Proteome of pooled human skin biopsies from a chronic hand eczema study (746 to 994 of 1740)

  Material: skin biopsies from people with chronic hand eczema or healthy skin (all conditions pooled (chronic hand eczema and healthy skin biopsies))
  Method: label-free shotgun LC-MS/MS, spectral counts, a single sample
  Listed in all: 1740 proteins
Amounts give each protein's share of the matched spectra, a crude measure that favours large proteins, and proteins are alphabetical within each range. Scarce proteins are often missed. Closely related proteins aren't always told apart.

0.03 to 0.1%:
{"gene": "ACAT1", "accession": "P24752", "description": "Acetyl-CoA acetyltransferase, mitochondrial"}
{"gene": "AFM", "accession": "P43652", "description": "Afamin"}
{"gene": "AGL", "accession": "P35573", "description": "Glycogen debranching enzyme"}
{"gene": "ANXA11", "accession": "P50995", "description": "Annexin A11"}
{"gene": "ARHGDIA", "accession": "P52565", "description": "Rho GDP-dissociation inhibitor 1"}
{"gene": "ATP6V1H", "accession": "Q9UI12", "description": "V-type proton ATPase subunit H"}
{"gene": "BAIAP2", "accession": "Q9UQB8", "description": "BAR/IMD domain-containing adapter protein 2"}
{"gene": "COL18A1", "accession": "P39060", "description": "Collagen alpha-1(XVIII) chain"}
{"gene": "CPNE1", "accession": "Q99829", "description": "Copine-1"}
{"gene": "CSRP2", "accession": "Q16527", "description": "Cysteine and glycine-rich protein 2"}
{"gene": "CUL1", "accession": "Q13616", "description": "Cullin-1"}
{"gene": "DDI2", "accession": "Q5TDH0", "description": "Protein DDI1 homolog 2"}
{"gene": "DDOST", "accession": "P39656", "description": "Dolichyl-diphosphooligosaccharide--protein glycosyltransferase 48 kDa subunit"}
{"gene": "DYNC1LI1", "accession": "Q9Y6G9", "description": "Cytoplasmic dynein 1 light intermediate chain 1"}
{"gene": "ECH1", "accession": "Q13011", "description": "Delta(3,5)-Delta(2,4)-dienoyl-CoA isomerase, mitochondrial"}
{"gene": "ECHS1", "accession": "P30084", "description": "Enoyl-CoA hydratase, mitochondrial"}
{"gene": "EEA1", "accession": "Q15075", "description": "Early endosome antigen 1"}
{"gene": "HADH", "accession": "Q16836", "description": "Hydroxyacyl-coenzyme A dehydrogenase, mitochondrial"}
{"gene": "HSD17B12", "accession": "Q53GQ0", "description": "Very-long-chain 3-oxoacyl-CoA reductase"}
{"gene": "IARS2", "accession": "Q9NSE4", "description": "Isoleucine--tRNA ligase, mitochondrial"}
{"gene": "KRT19", "accession": "P08727", "description": "Keratin, type I cytoskeletal 19"}
{"gene": "LGALSL", "accession": "Q3ZCW2", "description": "Galectin-related protein"}
{"gene": "LRBA", "accession": "P50851", "description": "Lipopolysaccharide-responsive and beige-like anchor protein"}
{"gene": "LYPD3", "accession": "O95274", "description": "Ly6/PLAUR domain-containing protein 3"}
{"gene": "PLA2G4D", "accession": "Q86XP0", "description": "Cytosolic phospholipase A2 delta"}
{"gene": "PRDX3", "accession": "P30048", "description": "Thioredoxin-dependent peroxide reductase, mitochondrial"}
{"gene": "PSMA3", "accession": "P25788", "description": "Proteasome subunit alpha type-3"}
{"gene": "PSMB5", "accession": "P28074", "description": "Proteasome subunit beta type-5"}
{"gene": "RALY", "accession": "Q9UKM9", "description": "RNA-binding protein Raly"}
{"gene": "RCC2", "accession": "Q9P258", "description": "Protein RCC2"}
{"gene": "RNPEP", "accession": "Q9H4A4", "description": "Aminopeptidase B"}
{"gene": "RPS14", "accession": "P62263", "description": "Small ribosomal subunit protein uS11"}
{"gene": "S100A16", "accession": "Q96FQ6", "description": "Protein S100-A16"}
{"gene": "SLC27A4", "accession": "Q6P1M0", "description": "Long-chain fatty acid transport protein 4"}
{"gene": "TMED2", "accession": "Q15363", "description": "Transmembrane emp24 domain-containing protein 2"}
{"gene": "TNPO1", "accession": "Q92973", "description": "Transportin-1"}

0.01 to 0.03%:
{"symbol": "ACIN1", "accession": "Q9UKV3", "name": "Apoptotic chromatin condensation inducer in the nucleus"}
{"symbol": "ACOX1", "accession": "Q15067", "name": "Peroxisomal acyl-coenzyme A oxidase 1"}
{"symbol": "ACP1", "accession": "P24666", "name": "Low molecular weight phosphotyrosine protein phosphatase"}
{"symbol": "ADAR", "accession": "P55265", "name": "Double-stranded RNA-specific adenosine deaminase"}
{"symbol": "AFG3L2", "accession": "Q9Y4W6", "name": "Mitochondrial inner membrane m-AAA protease component AFG3L2"}
{"symbol": "AK2", "accession": "P54819", "name": "Adenylate kinase 2, mitochondrial"}
{"symbol": "ALDH16A1", "accession": "Q8IZ83", "name": "Aldehyde dehydrogenase family 16 member A1"}
{"symbol": "ALDOC", "accession": "P09972", "name": "Fructose-bisphosphate aldolase C"}
{"symbol": "AMBP", "accession": "P02760", "name": "Protein AMBP"}
{"symbol": "AP2M1", "accession": "Q96CW1", "name": "AP-2 complex subunit mu"}
{"symbol": "API5", "accession": "Q9BZZ5", "name": "Apoptosis inhibitor 5"}
{"symbol": "APOH", "accession": "P02749", "name": "Beta-2-glycoprotein 1"}
{"symbol": "ARF5", "accession": "P84085", "name": "ADP-ribosylation factor 5"}
{"symbol": "ARF6", "accession": "P62330", "name": "ADP-ribosylation factor 6"}
{"symbol": "ARL8B", "accession": "Q9NVJ2", "name": "ADP-ribosylation factor-like protein 8B"}
{"symbol": "ARPC1B", "accession": "O15143", "name": "Actin-related protein 2/3 complex subunit 1B"}
{"symbol": "ARPC3", "accession": "O15145", "name": "Actin-related protein 2/3 complex subunit 3"}
{"symbol": "ARPC4", "accession": "P59998", "name": "Actin-related protein 2/3 complex subunit 4"}
{"symbol": "ATAD3A", "accession": "Q9NVI7", "name": "ATPase family AAA domain-containing protein 3A"}
{"symbol": "ATP1B3", "accession": "P54709", "name": "Sodium/potassium-transporting ATPase subunit beta-3"}
{"symbol": "ATP5F1C", "accession": "P36542", "name": "ATP synthase F(1) complex subunit gamma, mitochondrial"}
{"symbol": "BBOX1", "accession": "O75936", "name": "Gamma-butyrobetaine dioxygenase"}
{"symbol": "BICD2", "accession": "Q8TD16", "name": "Protein bicaudal D homolog 2"}
{"symbol": "BLVRA", "accession": "P53004", "name": "Biliverdin reductase A"}
{"symbol": "CAPZA2", "accession": "P47755", "name": "F-actin-capping protein subunit alpha-2"}
{"symbol": "CAV1", "accession": "Q03135", "name": "Caveolin-1"}
{"symbol": "CCAR2", "accession": "Q8N163", "name": "Cell cycle and apoptosis regulator protein 2"}
{"symbol": "CCDC6", "accession": "Q16204", "name": "Coiled-coil domain-containing protein 6"}
{"symbol": "CDC37", "accession": "Q16543", "name": "Hsp90 co-chaperone Cdc37"}
{"symbol": "CDH13", "accession": "P55290", "name": "Cadherin-13"}
{"symbol": "CLCA2", "accession": "Q9UQC9", "name": "Calcium-activated chloride channel regulator 2"}
{"symbol": "CNBP", "accession": "P62633", "name": "CCHC-type zinc finger nucleic acid binding protein"}
{"symbol": "COL4A2", "accession": "P08572", "name": "Collagen alpha-2(IV) chain"}
{"symbol": "COTL1", "accession": "Q14019", "name": "Coactosin-like protein"}
{"symbol": "CPA3", "accession": "P15088", "name": "Mast cell carboxypeptidase A"}
{"symbol": "CRABP2", "accession": "P29373", "name": "Cellular retinoic acid-binding protein 2"}
{"symbol": "CSRP1", "accession": "P21291", "name": "Cysteine and glycine-rich protein 1"}
{"symbol": "CSTA", "accession": "P01040", "name": "Cystatin-A"}
{"symbol": "CTPS1", "accession": "P17812", "name": "CTP synthase 1"}
{"symbol": "CTSA", "accession": "P10619", "name": "Lysosomal protective protein"}
{"symbol": "CTSC", "accession": "P53634", "name": "Dipeptidyl peptidase 1"}
{"symbol": "CTSG", "accession": "P08311", "name": "Cathepsin G"}
{"symbol": "DDX19A", "accession": "Q9NUU7", "name": "ATP-dependent RNA helicase DDX19A"}
{"symbol": "DECR1", "accession": "Q16698", "name": "2,4-dienoyl-CoA reductase [(3E)-enoyl-CoA-producing], mitochondrial"}
{"symbol": "DHRS4", "accession": "Q9BTZ2", "name": "Dehydrogenase/reductase SDR family member 4"}
{"symbol": "DIP2B", "accession": "Q9P265", "name": "Disco-interacting protein 2 homolog B"}
{"symbol": "DMKN", "accession": "Q6E0U4", "name": "Dermokine"}
{"symbol": "DNAJA2", "accession": "O60884", "name": "DnaJ homolog subfamily A member 2"}
{"symbol": "DNAJB1", "accession": "P25685", "name": "DnaJ homolog subfamily B member 1"}
{"symbol": "DNPEP", "accession": "Q9ULA0", "name": "Aspartyl aminopeptidase"}
{"symbol": "DUOX1", "accession": "Q9NRD9", "name": "Dual oxidase 1"}
{"symbol": "DUSP14", "accession": "O95147", "name": "Dual specificity protein phosphatase 14"}
{"symbol": "EEF1B2", "accession": "P24534", "name": "Elongation factor 1-beta"}
{"symbol": "EIF2B1", "accession": "Q14232", "name": "Translation initiation factor eIF2B subunit alpha"}
{"symbol": "EIF2S2", "accession": "P20042", "name": "Eukaryotic translation initiation factor 2 subunit 2"}
{"symbol": "EIF3F", "accession": "O00303", "name": "Eukaryotic translation initiation factor 3 subunit F"}
{"symbol": "EIF3J", "accession": "O75822", "name": "Eukaryotic translation initiation factor 3 subunit J"}
{"symbol": "EIF4E", "accession": "P06730", "name": "Eukaryotic translation initiation factor 4E"}
{"symbol": "EIF4H", "accession": "Q15056", "name": "Eukaryotic translation initiation factor 4H"}
{"symbol": "EIF5", "accession": "P55010", "name": "Eukaryotic translation initiation factor 5"}
{"symbol": "EPB41", "accession": "P11171", "name": "Protein 4.1"}
{"symbol": "EPS8L2", "accession": "Q9H6S3", "name": "Epidermal growth factor receptor kinase substrate 8-like protein 2"}
{"symbol": "ERO1A", "accession": "Q96HE7", "name": "ERO1-like protein alpha"}
{"symbol": "ESRP1", "accession": "Q6NXG1", "name": "Epithelial splicing regulatory protein 1"}
{"symbol": "ETFB", "accession": "P38117", "name": "Electron transfer flavoprotein subunit beta"}
{"symbol": "FBLN1", "accession": "P23142", "name": "Fibulin-1"}
{"symbol": "FHL1", "accession": "Q13642", "name": "Four and a half LIM domains protein 1"}
{"symbol": "FUBP3", "accession": "Q96I24", "name": "Far upstream element-binding protein 3"}
{"symbol": "FUS", "accession": "P35637", "name": "RNA-binding protein FUS"}
{"symbol": "GALK1", "accession": "P51570", "name": "Galactokinase"}
{"symbol": "GAN", "accession": "Q9H2C0", "name": "Gigaxonin"}
{"symbol": "GATD3", "accession": "P0DPI2", "name": "Glutamine amidotransferase-like class 1 domain-containing protein 3, mitochondrial"}
{"symbol": "GBA1", "accession": "P04062", "name": "Lysosomal acid glucosylceramidase"}
{"symbol": "GCLC", "accession": "P48506", "name": "Glutamate--cysteine ligase catalytic subunit"}
{"symbol": "GDI1", "accession": "P31150", "name": "Rab GDP dissociation inhibitor alpha"}
{"symbol": "GLG1", "accession": "Q92896", "name": "Golgi apparatus protein 1"}
{"symbol": "GLOD4", "accession": "Q9HC38", "name": "Glyoxalase domain-containing protein 4"}
{"symbol": "GMPS", "accession": "P49915", "name": "GMP synthase [glutamine-hydrolyzing]"}
{"symbol": "GNB1", "accession": "P62873", "name": "Guanine nucleotide-binding protein G(I)/G(S)/G(T) subunit beta-1"}
{"symbol": "GSTO1", "accession": "P78417", "name": "Glutathione S-transferase omega-1"}
{"symbol": "H1-5", "accession": "P16401", "name": "Histone H1.5"}
{"symbol": "HEXB", "accession": "P07686", "name": "Beta-hexosaminidase subunit beta"}
{"symbol": "HK2", "accession": "P52789", "name": "Hexokinase-2"}
{"symbol": "HLA-C", "accession": "P10321", "name": "HLA class I histocompatibility antigen, C alpha chain"}
{"symbol": "HMGB1", "accession": "P09429", "name": "High mobility group protein B1"}
{"symbol": "HMOX1", "accession": "P09601", "name": "Heme oxygenase 1"}
{"symbol": "HNRNPA0", "accession": "Q13151", "name": "Heterogeneous nuclear ribonucleoprotein A0"}
{"symbol": "HNRNPH3", "accession": "P31942", "name": "Heterogeneous nuclear ribonucleoprotein H3"}
{"symbol": "HRG", "accession": "P04196", "name": "Histidine-rich glycoprotein"}
{"symbol": "HYOU1", "accession": "Q9Y4L1", "name": "Hypoxia up-regulated protein 1"}
{"symbol": "IDH3A", "accession": "P50213", "name": "Isocitrate dehydrogenase [NAD] subunit alpha, mitochondrial"}
{"symbol": "IMMT", "accession": "Q16891", "name": "MICOS complex subunit MIC60"}
{"symbol": "KCTD12", "accession": "Q96CX2", "name": "BTB/POZ domain-containing protein KCTD12"}
{"symbol": "KPNA3", "accession": "O00505", "name": "Importin subunit alpha-4"}
{"symbol": "KRT77", "accession": "Q7Z794", "name": "Keratin, type II cytoskeletal 1b"}
{"symbol": "LAMA3", "accession": "Q16787", "name": "Laminin subunit alpha-3"}
{"symbol": "LRRC47", "accession": "Q8N1G4", "name": "Leucine-rich repeat-containing protein 47"}
{"symbol": "LRRC59", "accession": "Q96AG4", "name": "Leucine-rich repeat-containing protein 59"}
{"symbol": "MCM2", "accession": "P49736", "name": "DNA replication licensing factor MCM2"}
{"symbol": "METAP2", "accession": "P50579", "name": "Methionine aminopeptidase 2"}
{"symbol": "MPST", "accession": "P25325", "name": "3-mercaptopyruvate sulfurtransferase"}
{"symbol": "MT-CO2", "accession": "P00403", "name": "Cytochrome c oxidase subunit 2"}
{"symbol": "MTA2", "accession": "O94776", "name": "Metastasis-associated protein MTA2"}
{"symbol": "MYH11", "accession": "P35749", "name": "Myosin-11"}
{"symbol": "MYL6", "accession": "P60660", "name": "Myosin light polypeptide 6"}
{"symbol": "NAA10", "accession": "P41227", "name": "N-alpha-acetyltransferase 10"}
{"symbol": "NDUFA10", "accession": "O95299", "name": "NADH dehydrogenase [ubiquinone] 1 alpha subcomplex subunit 10, mitochondrial"}
{"symbol": "NDUFV1", "accession": "P49821", "name": "NADH dehydrogenase [ubiquinone] flavoprotein 1, mitochondrial"}
{"symbol": "NECTIN4", "accession": "Q96NY8", "name": "Nectin-4"}
{"symbol": "NEU2", "accession": "Q9Y3R4", "name": "Sialidase-2"}
{"symbol": "NIT2", "accession": "Q9NQR4", "name": "Omega-amidase NIT2"}
{"symbol": "NNT", "accession": "Q13423", "name": "NAD(P) transhydrogenase, mitochondrial"}
{"symbol": "NSDHL", "accession": "Q15738", "name": "Sterol-4-alpha-carboxylate 3-dehydrogenase, decarboxylating"}
{"symbol": "NSFL1C", "accession": "Q9UNZ2", "name": "NSFL1 cofactor p47"}
{"symbol": "NUDC", "accession": "Q9Y266", "name": "Nuclear migration protein nudC"}
{"symbol": "NUP155", "accession": "O75694", "name": "Nuclear pore complex protein Nup155"}
{"symbol": "NUP93", "accession": "Q8N1F7", "name": "Nuclear pore complex protein Nup93"}
{"symbol": "NUTF2", "accession": "P61970", "name": "Nuclear transport factor 2"}
{"symbol": "OAS3", "accession": "Q9Y6K5", "name": "2'-5'-oligoadenylate synthase 3"}
{"symbol": "OASL", "accession": "Q15646", "name": "2'-5'-oligoadenylate synthase-like protein"}
{"symbol": "ORM1", "accession": "P02763", "name": "Alpha-1-acid glycoprotein 1"}
{"symbol": "PAFAH1B1", "accession": "P43034", "name": "Platelet-activating factor acetylhydrolase IB subunit beta"}
{"symbol": "PALLD", "accession": "Q8WX93", "name": "Palladin"}
{"symbol": "PCMT1", "accession": "P22061", "name": "Protein-L-isoaspartate(D-aspartate) O-methyltransferase"}
{"symbol": "PDHB", "accession": "P11177", "name": "Pyruvate dehydrogenase E1 component subunit beta, mitochondrial"}
{"symbol": "PDIA6", "accession": "Q15084", "name": "Protein disulfide-isomerase A6"}
{"symbol": "PDLIM5", "accession": "Q96HC4", "name": "PDZ and LIM domain protein 5"}
{"symbol": "PFKP", "accession": "Q01813", "name": "ATP-dependent 6-phosphofructokinase, platelet type"}
{"symbol": "PGLS", "accession": "O95336", "name": "6-phosphogluconolactonase"}
{"symbol": "PITPNB", "accession": "P48739", "name": "Phosphatidylinositol transfer protein beta isoform"}
{"symbol": "PLA2G4E", "accession": "Q3MJ16", "name": "Cytosolic phospholipase A2 epsilon"}
{"symbol": "PLBD1", "accession": "Q6P4A8", "name": "Phospholipase B-like 1"}
{"symbol": "PML", "accession": "P29590", "name": "Protein PML"}
{"symbol": "PPA2", "accession": "Q9H2U2", "name": "Inorganic pyrophosphatase 2, mitochondrial"}
{"symbol": "PPP1R7", "accession": "Q15435", "name": "Protein phosphatase 1 regulatory subunit 7"}
{"symbol": "PPP2R2A", "accession": "P63151", "name": "Serine/threonine-protein phosphatase 2A 55 kDa regulatory subunit B alpha isoform"}
{"symbol": "PRDX5", "accession": "P30044", "name": "Peroxiredoxin-5, mitochondrial"}
{"symbol": "PRKCSH", "accession": "P14314", "name": "Glucosidase 2 subunit beta"}
{"symbol": "PRKRA", "accession": "O75569", "name": "Interferon-inducible double-stranded RNA-dependent protein kinase activator A"}
{"symbol": "PRXL2A", "accession": "Q9BRX8", "name": "Peroxiredoxin-like 2A"}
{"symbol": "PSMB3", "accession": "P49720", "name": "Proteasome subunit beta type-3"}
{"symbol": "PSMB7", "accession": "Q99436", "name": "Proteasome subunit beta type-7"}
{"symbol": "PSMD4", "accession": "P55036", "name": "26S proteasome non-ATPase regulatory subunit 4"}
{"symbol": "PYCARD", "accession": "Q9ULZ3", "name": "Apoptosis-associated speck-like protein containing a CARD"}
{"symbol": "RAB3D", "accession": "O95716", "name": "Ras-related protein Rab-3D"}
{"symbol": "RAD23B", "accession": "P54727", "name": "UV excision repair protein RAD23 homolog B"}
{"symbol": "RANBP2", "accession": "P49792", "name": "E3 SUMO-protein ligase RanBP2"}
{"symbol": "RANGAP1", "accession": "P46060", "name": "Ran GTPase-activating protein 1"}
{"symbol": "RBBP4", "accession": "Q09028", "name": "Histone-binding protein RBBP4"}
{"symbol": "RECQL", "accession": "P46063", "name": "ATP-dependent DNA helicase Q1"}
{"symbol": "RIGI", "accession": "O95786", "name": "Antiviral innate immune response receptor RIG-I"}
{"symbol": "RPL11", "accession": "P62913", "name": "Large ribosomal subunit protein uL5"}
{"symbol": "RPL15", "accession": "P61313", "name": "Large ribosomal subunit protein eL15"}
{"symbol": "RPL26", "accession": "P61254", "name": "Large ribosomal subunit protein uL24"}
{"symbol": "RPL27", "accession": "P61353", "name": "Large ribosomal subunit protein eL27"}
{"symbol": "RPL30", "accession": "P62888", "name": "Large ribosomal subunit protein eL30"}
{"symbol": "RPL35A", "accession": "P18077", "name": "Large ribosomal subunit protein eL33"}
{"symbol": "RPS11", "accession": "P62280", "name": "Small ribosomal subunit protein uS17"}
{"symbol": "RPS19", "accession": "P39019", "name": "Small ribosomal subunit protein eS19"}
{"symbol": "RPS21", "accession": "P63220", "name": "Small ribosomal subunit protein eS21"}
{"symbol": "RPS24", "accession": "P62847", "name": "Small ribosomal subunit protein eS24"}
{"symbol": "RPS5", "accession": "P46782", "name": "Small ribosomal subunit protein uS7"}
{"symbol": "S100A10", "accession": "P60903", "name": "Protein S100-A10"}
{"symbol": "SAMHD1", "accession": "Q9Y3Z3", "name": "Deoxynucleoside triphosphate triphosphohydrolase SAMHD1"}
{"symbol": "SCFD1", "accession": "Q8WVM8", "name": "Sec1 family domain-containing protein 1"}
{"symbol": "SEC13", "accession": "P55735", "name": "Protein SEC13 homolog"}
{"symbol": "SEC24C", "accession": "P53992", "name": "Protein transport protein Sec24C"}
{"symbol": "SEPTIN8", "accession": "Q92599", "name": "Septin-8"}
{"symbol": "SERPINB4", "accession": "P48594", "name": "Serpin B4"}
{"symbol": "SERPIND1", "accession": "P05546", "name": "Heparin cofactor 2"}
{"symbol": "SERPINF1", "accession": "P36955", "name": "Pigment epithelium-derived factor"}
{"symbol": "SERPINF2", "accession": "P08697", "name": "Alpha-2-antiplasmin"}
{"symbol": "SLC25A24", "accession": "Q6NUK1", "name": "Mitochondrial adenyl nucleotide antiporter SLC25A24"}
{"symbol": "SLC2A1", "accession": "P11166", "name": "Solute carrier family 2, facilitated glucose transporter member 1"}
{"symbol": "SNRPD1", "accession": "P62314", "name": "Small nuclear ribonucleoprotein Sm D1"}
{"symbol": "SNX2", "accession": "O60749", "name": "Sorting nexin-2"}
{"symbol": "SNX6", "accession": "Q9UNH7", "name": "Sorting nexin-6"}
{"symbol": "SOD2", "accession": "P04179", "name": "Superoxide dismutase [Mn], mitochondrial"}
{"symbol": "SORD", "accession": "Q00796", "name": "Sorbitol dehydrogenase"}
{"symbol": "SPTLC1", "accession": "O15269", "name": "Serine palmitoyltransferase 1"}
{"symbol": "SRSF6", "accession": "Q13247", "name": "Serine/arginine-rich splicing factor 6"}
{"symbol": "SSB", "accession": "P05455", "name": "Lupus La protein"}
{"symbol": "ST13P5", "accession": "Q8NFI4", "name": "Putative protein FAM10A5"}
{"symbol": "STAT3", "accession": "P40763", "name": "Signal transducer and activator of transcription 3"}
{"symbol": "SUCLG2", "accession": "Q96I99", "name": "Succinate--CoA ligase [GDP-forming] subunit beta, mitochondrial"}
{"symbol": "SUPT16H", "accession": "Q9Y5B9", "name": "FACT complex subunit SPT16"}
{"symbol": "TACSTD2", "accession": "P09758", "name": "Tumor-associated calcium signal transducer 2"}
{"symbol": "TAP2", "accession": "Q03519", "name": "Antigen peptide transporter 2"}
{"symbol": "TFG", "accession": "Q92734", "name": "Protein TFG"}
{"symbol": "TGM2", "accession": "P21980", "name": "Protein-glutamine gamma-glutamyltransferase 2"}
{"symbol": "THBS1", "accession": "P07996", "name": "Thrombospondin-1"}
{"symbol": "TMED9", "accession": "Q9BVK6", "name": "Transmembrane emp24 domain-containing protein 9"}
{"symbol": "TMPO", "accession": "P42167", "name": "Lamina-associated polypeptide 2, isoforms beta/gamma"}
{"symbol": "TOM1", "accession": "O60784", "name": "Target of Myb1 membrane trafficking protein"}
{"symbol": "TREX2", "accession": "Q9BQ50", "name": "Three prime repair exonuclease 2"}
{"symbol": "TTLL12", "accession": "Q14166", "name": "Tubulin--tyrosine ligase-like protein 12"}
{"symbol": "TUBA1C", "accession": "Q9BQE3", "name": "Tubulin alpha-1C chain"}
{"symbol": "TUBB2A", "accession": "Q13885", "name": "Tubulin beta-2A chain"}
{"symbol": "TUBB4B", "accession": "P68371", "name": "Tubulin beta-4B chain"}
{"symbol": "U2AF2", "accession": "P26368", "name": "Splicing factor U2AF 65 kDa subunit"}
{"symbol": "UBE2K", "accession": "P61086", "name": "Ubiquitin-conjugating enzyme E2 K"}
{"symbol": "UBE2L3", "accession": "P68036", "name": "Ubiquitin-conjugating enzyme E2 L3"}
{"symbol": "UBE2N", "accession": "P61088", "name": "Ubiquitin-conjugating enzyme E2 N"}
{"symbol": "UCHL3", "accession": "P15374", "name": "Ubiquitin carboxyl-terminal hydrolase isozyme L3"}
{"symbol": "UGDH", "accession": "O60701", "name": "UDP-glucose 6-dehydrogenase"}
{"symbol": "UMPS", "accession": "P11172", "name": "Uridine 5'-monophosphate synthase"}
{"symbol": "UQCRFS1", "accession": "P47985", "name": "Cytochrome b-c1 complex subunit Rieske, mitochondrial"}
{"symbol": "USO1", "accession": "O60763", "name": "General vesicular transport factor p115"}
{"symbol": "USP9X", "accession": "Q93008", "name": "Ubiquitin carboxyl-terminal hydrolase 9X"}
{"symbol": "VPS29", "accession": "Q9UBQ0", "name": "Vacuolar protein sorting-associated protein 29"}
{"symbol": "WARS1", "accession": "P23381", "name": "Tryptophan--tRNA ligase, cytoplasmic"}
{"symbol": "YBX3", "accession": "P16989", "name": "Y-box-binding protein 3"}
{"symbol": "ZNF185", "accession": "O15231", "name": "Zinc finger protein 185"}